Title: Zea mays Xylose isomerase (LOC100194128)

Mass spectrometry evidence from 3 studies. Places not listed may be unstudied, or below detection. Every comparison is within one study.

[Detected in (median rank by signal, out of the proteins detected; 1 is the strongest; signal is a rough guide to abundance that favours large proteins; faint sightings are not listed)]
* root [no. 690 of 2200 (3 studies, 490 to 1500)]
* leaf [no. 740 of 1500 (1 study)]

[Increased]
* PEG osmotic stress vs control in sensitive line [leaves of popcorn maize seedlings of the osmotic-sensitive inbred line 1877-3]: 1.6× (n=3)